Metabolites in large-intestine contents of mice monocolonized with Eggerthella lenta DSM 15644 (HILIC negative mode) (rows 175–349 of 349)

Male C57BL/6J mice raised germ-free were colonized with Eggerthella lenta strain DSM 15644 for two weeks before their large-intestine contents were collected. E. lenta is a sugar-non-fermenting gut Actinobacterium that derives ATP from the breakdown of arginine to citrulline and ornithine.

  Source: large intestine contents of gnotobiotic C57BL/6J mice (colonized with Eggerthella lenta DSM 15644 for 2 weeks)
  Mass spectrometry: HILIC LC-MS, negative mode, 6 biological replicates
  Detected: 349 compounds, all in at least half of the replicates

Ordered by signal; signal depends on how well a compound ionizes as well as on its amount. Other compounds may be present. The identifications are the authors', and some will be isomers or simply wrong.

175. 2-Hydroxyglutaric acid
176. gamma-Glutamylglutamine
177. LPE 16:1
178. 13-HOTrE
179. Thr-Glu
180. Phe-Thr
181. Glutaric acid
182. N-Acetylneuraminic acid
183. Phe-Ser
184. N-Acetylgalactosaminitol
185. Caffeic acid
186. Val-Gly-Val
187. N-Formylmethionine
188. Ser-Glu
189. Ribothymidine
190. Thr-Phe
191. Naringenin 4'-O-glucuronide
192. Pro-Asp
193. Gly-Lys
194. Tryptophyl-Leucine
195. Val-Tyr
196. Phenylalanyl-glutamic acid
197. Cysteinesulfinic acid
198. LPC 18:3
199. Citraconic acid
200. Phe-Val
201. Gly-Asp
202. Ferulic acid
203. N-Acetyltyrosine
204. N-Acetyltryptophan
205. 14-HDoHE
206. Pro-Ile
207. Tyr-Thr
208. Gln-Val
209. LPC 14:0
210. Gly-Thr
211. Isoschaftoside
212. Phe-Leu
213. N-Acetylglucosaminylasparagine
214. Genistin
215. Pro-Glu
216. 3-Hydroxyhippuric acid
217. Phe-Ala
218. Thr-Ala
219. Sarcosine
220. 2'-O-Methylcytidine
221. Guanine
222. Thr-Asp
223. Gln-Leu
224. Leu-Lys
225. Saccharopine
226. Homogentisic acid
227. PG 44:12
228. Fumaric acid
229. Tyr-Glu
230. 4-Hydroxyquinoline-2-carbaldehyde
231. Gln-Ala
232. LPC 20:1
233. alpha-Glutamyl-aspartic acid
234. Pro-Val
235. Phe-Asp
236. Ile-Arg
237. Isoleucyl-Phenylalanine
238. Ile-Met
239. Val-Lys
240. Ser-Ser; found in 5 of 6
241. N-Methylglutamic acid
242. Val-Phe
243. Glycyl-Phenylalanine
244. Neodiosmin
245. Gly-Pro-Ala
246. Leu-Arg
247. His-Leu
248. Dimethylarginine
249. 16-Hydroxyhexadecanoic acid
250. Tyr-Asp
251. Ile-Gly-Ile
252. 12-HETE
253. Formononetin
254. gamma-Glutamyltyrosine
255. Trp-Val
256. Pro-Met
257. 4-Acetamidobutyric acid
258. LPE 20:1
259. 3-Oxo-1,8-octanedicarboxylic acid
260. Sebacic acid
261. Gln-Thr
262. Alanyl-lysine
263. Gly-Ser
264. LPG 18:1
265. 3-Hydroxyglutaric acid
266. Asparaginyl-Alanine
267. 4-Guanidinobutyric acid
268. Vanillin
269. Chenodeoxycholic acid 24-acyl-beta-D-glucuronide
270. Pro-Phe
271. Val-His
272. Asn-Ser
273. Met-Gln
274. Ser-Gln
275. N-Acetylphenylalanine
276. N-Acetylornithine
277. Adenine
278. Glu-His
279. Ser-Asp; found in 4 of 6
280. Swertisin
281. LPE 22:6
282. Ser-Gly
283. delta-Hydroxylysine
284. His-Glu
285. Pimelic acid
286. 4-Hydroxyphenylpyruvic acid
287. Hexadecanedioic acid
288. 2-Methylglutaric acid
289. Ala-Phe
290. Valyl-Methionine
291. Met-Ile
292. Ser-Lys
293. N-Acetylgalactosamine 4-sulfate
294. Cysteic acid
295. Gly-Tyr
296. Pro-Leu
297. Tyrosyl-Valine
298. N-Acetylmannosamine
299. LPC 20:2
300. Leu-His
301. Histidyl-Alanine
302. LPE 20:2
303. Ser-Tyr
304. Gly-Arg
305. Asn-Thr
306. Thr-Gly-Thr
307. LPE 18:3
308. Gln-Ser
309. Gentisic acid
310. 4-Hydroxy-6-methyl-2-pyrone
311. Thr-Val-Leu
312. LPC 20:4
313. Docosahexaenoic acid
314. 1,4-Cyclohexanedicarboxylic acid
315. Asp-Pro
316. Ser-Gly-Ser
317. Leu-Trp
318. LPC 20:3
319. Asn-Gln
320. His-Gln
321. Lys-Val
322. Dehydroascorbic acid
323. Ala-His
324. Phe-Lys
325. Hydroxycitric acid lactone
326. Met-Thr
327. Val-Arg
328. Purine
329. LPC 20:5
330. Met-Asp
331. Asn-Asp
332. Ser-Met
333. Sinapic acid
334. Gly-Asn
335. 5-Hydroxyindole-3-acetic acid
336. Ala-Arg
337. o-Tyrosine
338. LPE 20:3; found in 5 of 6
339. Met-Ser
340. Thr-His; found in 5 of 6
341. His-Asp; found in 4 of 6
342. Phe-Phe
343. PG 40:8
344. Traumatic acid
345. LPE 20:4
346. Dodecanedioic acid
347. Cysteine-glutathione disulfide
348. Ser-His; found in 4 of 6
349. Hypotaurine